== Cdh7 – Cadherin-7, Mus musculus [Q8BM92] ==

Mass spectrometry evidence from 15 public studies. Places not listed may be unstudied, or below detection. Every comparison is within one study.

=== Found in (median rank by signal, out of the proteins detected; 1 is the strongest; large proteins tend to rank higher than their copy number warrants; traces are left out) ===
* cerebrospinal fluid  rank 1200 of 2100 (2 studies, 1100 to 1200)
* cerebral cortex  rank 3800 of 7500 (2 studies, 3200 to 4400)
* cerebellum  rank 3800 of 6200 (2 studies, 3000 to 4500)
* brain  rank 4800 of 9400 (3 studies, 2600 to 5100)
* prefrontal cortex  rank 4100 of 6200 (1 study)
* hippocampus  rank 4900 of 8400 (1 study)
* striatum  rank 5000 of 8300 (2 studies, 4500 to 5400)
* thalamus  rank 5800 of 8800 (1 study)

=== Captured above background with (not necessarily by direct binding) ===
* biotin-labeled proteins enriched from mouse cerebellum after in vivo photo-proximity labeling with GRID2 nanobody Nb381-DBF and labeling reagent 3 (Hyd-PEG4-dBt); light irradiation (100 mA) vs no light: quantified only in light 100 mA (n=2)